Chlorocebus sabaeus UBE2H Ubiquitin conjugating enzyme E2 H

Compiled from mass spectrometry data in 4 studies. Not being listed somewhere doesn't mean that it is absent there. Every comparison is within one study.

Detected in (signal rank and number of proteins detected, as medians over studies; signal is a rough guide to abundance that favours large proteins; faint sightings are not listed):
- Vero E6 cells — #1500 of 5100 (2 studies, 620 to 2300)
- Vero E6 cells (Chlorocebus sabaeus with Severe acute respiratory syndrome coronavirus 2) — #1900 of 4400 (3 studies, 1800 to 2900)
- COS-7 cells — #2800 of 7900 (1 study)